**BP2644 (Glycerol-3-phosphate dehydrogenase) in Bordetella pertussis**

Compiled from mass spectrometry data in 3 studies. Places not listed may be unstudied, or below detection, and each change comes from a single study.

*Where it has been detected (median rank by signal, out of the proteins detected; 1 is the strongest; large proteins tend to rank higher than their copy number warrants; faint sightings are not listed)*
• cultured cells; #830 of 1900 (2 studies, 770 to 900)

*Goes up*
• iron-depleted vs iron-replete medium, wild type, in Bordetella pertussis Tohama I cultured in Steiner-Scholte medium: 5.5× (n=4)

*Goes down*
• hfq deletion vs wild type, both in iron-depleted medium, in Bordetella pertussis Tohama I cultured in Steiner-Scholte medium: 15× (n=4)
• iron-depleted vs iron-replete medium, hfq mutant, in Bordetella pertussis Tohama I cultured in Steiner-Scholte medium: 1.9× (n=4)